# Francisella tularensis tig (Trigger factor)

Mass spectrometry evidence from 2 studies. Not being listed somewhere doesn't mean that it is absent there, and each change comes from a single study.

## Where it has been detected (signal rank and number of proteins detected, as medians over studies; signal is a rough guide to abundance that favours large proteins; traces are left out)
cultured cells [#41 of 1300 (1 study)]

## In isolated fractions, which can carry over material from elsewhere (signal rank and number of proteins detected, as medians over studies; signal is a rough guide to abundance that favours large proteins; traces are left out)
cultured cells, membranes [#65 of 1100 (1 study)]

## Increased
membrane-enriched fraction of Francisella tularensis subsp. novicida U112 cultures; lpxL null mutant vs wild type, both at 21 °C: 1.7x (n=3)

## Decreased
membrane-enriched fraction of Francisella tularensis subsp. novicida U112 cultures; lpxD1 null mutant vs wild type, both at 18 °C: 2.2x (n=3)